**psbB (Photosystem II CP47 reaction center protein) in Triticum aestivum**

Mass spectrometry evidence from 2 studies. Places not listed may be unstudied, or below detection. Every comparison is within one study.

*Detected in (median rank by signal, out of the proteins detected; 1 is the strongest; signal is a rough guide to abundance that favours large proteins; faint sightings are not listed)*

leaf [no. 160 of 4100 (1 study)]

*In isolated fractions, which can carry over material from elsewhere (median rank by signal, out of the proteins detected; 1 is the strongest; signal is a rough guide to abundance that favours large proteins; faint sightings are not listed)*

leaf, chloroplasts [no. 72 of 550 (1 study)]

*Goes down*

drought (20% PEG-6000, 8 days) vs control — leaves of hydroponically grown wheat seedlings (cultivar Leningradskaya 6) — 1.4-fold (n=3)